## SCO6637 (CBS domain-containing protein), Streptomyces coelicolor

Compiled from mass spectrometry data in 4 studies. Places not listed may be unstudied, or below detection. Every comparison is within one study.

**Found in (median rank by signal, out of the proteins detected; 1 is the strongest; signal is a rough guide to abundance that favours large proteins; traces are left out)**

  cultured cells: #1100 of 1900 (4 studies, 680 to 1300)

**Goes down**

  strain 2H1I vs wild type — Streptomyces coelicolor colonies grown on SFM agar — 3-fold (n=3)
  strain 9H1A vs wild type — Streptomyces coelicolor colonies grown on SFM agar — 2.8-fold (n=3)